Proteasome subunit beta (psmb3), Salmo salar

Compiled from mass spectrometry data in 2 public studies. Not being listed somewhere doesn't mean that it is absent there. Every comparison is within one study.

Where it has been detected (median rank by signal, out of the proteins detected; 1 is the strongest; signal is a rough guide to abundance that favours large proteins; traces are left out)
pituitary gland	no. 460 of 9400 (1 study)
telencephalon	no. 770 of 9700 (1 study)
medulla oblongata	no. 850 of 9100 (1 study)
optic tectum	no. 910 of 9400 (1 study)
cerebellum	no. 930 of 9300 (1 study)
skin mucus	no. 420 of 860 (1 study)